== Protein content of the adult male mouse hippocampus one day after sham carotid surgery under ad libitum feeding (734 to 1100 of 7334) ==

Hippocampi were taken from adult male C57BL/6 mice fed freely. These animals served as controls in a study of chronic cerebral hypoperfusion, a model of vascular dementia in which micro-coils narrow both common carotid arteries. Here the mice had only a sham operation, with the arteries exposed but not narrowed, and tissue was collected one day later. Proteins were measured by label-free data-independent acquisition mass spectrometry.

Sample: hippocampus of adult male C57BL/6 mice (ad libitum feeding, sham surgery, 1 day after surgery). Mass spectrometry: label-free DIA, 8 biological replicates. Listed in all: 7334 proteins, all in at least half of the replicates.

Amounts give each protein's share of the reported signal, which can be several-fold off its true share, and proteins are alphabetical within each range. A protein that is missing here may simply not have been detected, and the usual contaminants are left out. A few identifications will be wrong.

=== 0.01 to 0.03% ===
- Abhd12
- Abr
- Acaa2
- Acot2
- Acsf2
- Acsl6
- Acta2
- Actn4
- Acyp1
- Adam23
- Adap1
- Adh5
- Afg3l2
- Agap2
- Agl
- Ak3
- Akr1b10
- Alcam
- Aldh7a1
- Alpl
- Ank3
- Ap1g1
- Ap3m2
- Apoo
- Arf5
- Arf6
- Arhgap1
- Arhgef2
- Arhgef7
- Arl3
- Arl6ip5
- Ass1
- Atcay
- Atic
- Atl1
- Atp2b4
- Atp6ap1
- Atp6v1f
- Atp8a1
- Atxn10
- Bckdha
- Bphl
- Bsg
- Bsn
- Cab39
- Cadm1
- Calb2
- Capza1
- Caskin1
- Cbr3
- Cct7
- Cd200
- Cdh13
- Cdh2
- Cdipt
- Cfl2
- Chchd6
- Cisd2
- Ckap5
- Clasp2
- Cldn11
- Clta
- Cndp2
- Cog2
- Comtd1
- Cops2
- Cops3
- Cpe
- Cracdl
- Crk
- Cryab
- Csnk2a1
- Cst3
- Ctnnb1
- Ctsb
- Cyb5r3
- Dars1
- Dbnl
- Dclk1
- Dctn3
- Dctn4
- Ddb1
- Ddost
- Ddt
- Ddx3x
- Dhx9
- Diras2
- Dlg1
- Dlg3
- Dmtn
- Dnaja2
- Dnm3
- Dpp10
- Dpysl5
- Dync1i1
- Dync1li1
- Echs1
- Ehd3
- Eif3a
- Eif4h
- Ensa
- Epdr1
- Epn1
- Eps15l1
- Erc2
- Etf1
- Exoc8
- Fabp7
- Fahd2a
- Fam162a
- Fech
- Fis1
- Flot1
- Flot2
- Fus
- Gad2
- Gdap1
- Get3
- Gja1
- Gk
- Glod4
- Glrx3
- Gls2
- Gmps
- Gna11
- Gnai3
- Gnas
- Gnb5
- Gng4
- Gng7
- Gpr158
- Gprin1
- Gps1
- Grb2
- Grk2
- Gsk3b
- Gsr
- Gss
- Hacd3
- Hadh
- Hnrnpa0
- Hnrnph2
- Hnrnpm
- Hnrnpul2
- Homer1
- Hp1bp3
- Hpcal1
- Hsd17b10
- Hsd17b12
- Hyou1
- Idh1
- Ilf2
- Ipo7
- Iqsec1
- Iqsec2
- Isyna1
- Itpa
- Kbtbd11
- Kcnd2
- Kcnma1
- Kcnq2
- Khdrbs3
- Kiaa0513
- Kif1a
- Kif2a
- Kif5c
- Lancl1
- Lancl2
- Lgals1
- Lgalsl
- Lingo1
- Lrrc59
- Lta4h
- Maob
- Map2k4
- Map4
- Mapk10
- Me3
- Mecp2
- Mff
- Mgll
- Micos13
- Mpc2
- Mpp2
- Mtco1
- Mthfd1
- Mtx1
- Myef2
- Myh9
- Myl12b
- Myl6
- Myo18a
- Naca
- Nap1l1
- Nars1
- Ncam2
- Ncl
- Ndrg4
- Ndufa6
- Ndufb1
- Ndufb8
- Ndufs4
- Ndufs5
- Necab2
- Nefh
- Nlgn3
- Nono
- Nop56
- Nptx1
- Nptxr
- Nrxn1
- Nsfl1c
- Nt5c
- Nt5dc3
- Ociad2
- Ogt
- Osbpl1a
- P4hb
- Pafah1b1
- Pakap
- Pccb
- Pclo
- Pcmt1
- Pcp4
- Pcyox1
- Pde2a
- Pdk3
- Pgm1
- Pgp
- Phyhipl
- Pi4ka
- Pip4k2b
- Pip5k1c
- Pitpna
- Pllp
- Plpbp
- Plpp3
- Pls3
- Por
- Ppfia3
- Ppid
- Ppm1a
- Ppp2r2a
- Ppt1
- Prkar1a
- Prkar2a
- Prkce
- Prnp
- Prrt1
- Psma2
- Psma5
- Psmb3
- Psmb4
- Psmc2
- Psmc3
- Psmc4
- Psmc5
- Psmc6
- Psmd1
- Psmd11
- Psmd14
- Ptgds
- Ptk2b
- Ptprn2
- Purb
- Rab18
- Rab33b
- Rab3b
- Rab4b
- Rab5b
- Rab5c
- Rabggta
- Rad23b
- Rasal1
- Rbbp7
- Rbmx
- Rgs7
- Rhot1
- Rims1
- Rnpep
- Rock2
- Rpl18a
- Rpl23
- Rpl24
- Rpl27
- Rpl5
- Rpl7a
- Rps12
- Rps19
- Rps2
- Rps23
- Rps24
- Rps5
- Rps8
- Ryr2
- Scamp1
- Sccpdh
- Sec22b
- Sec23a
- Selenbp1
- Septin2
- Serpina1d
- Sfpq
- Sfxn5
- Sh3bgrl3
- Sh3glb2
- Shank1
- Shank2
- Slc12a2
- Slc1a4
- Slc2a1
- Slc2a3
- Slc30a3
- Slc38a3
- Slc4a10
- Slc6a6
- Slc8a1
- Snap47
- Snd1
- Sntb1
- Src
- Srm
- Srsf5
- Srsf7
- Stk24
- Stum
- Stxbp5
- Taldo1
- Tardbp
- Them4
- Timm13
- Tmem11
- Tmem30a
- Tmem65
- Tollip
- Tom1l2
- Tomm22
- Tpm3-rs7
- Tpp2
- Tppp3
- Tpt1
- Trim2
- Trim28
- Tsr2
- Tst
- Ttc7b
- Ttyh3
- Tuba8
- Twf1
- Twf2
- U2af2
- Ube2d3
- Ube2i
- Ube2l3
- Usp14
- Usp9x
- Vat1
- Vps26a
- Vps26b
- Vta1
- Wars1
- Wasf1
- Wdr37
- Wfs1
- Xpnpep1
- Yars1
- Ykt6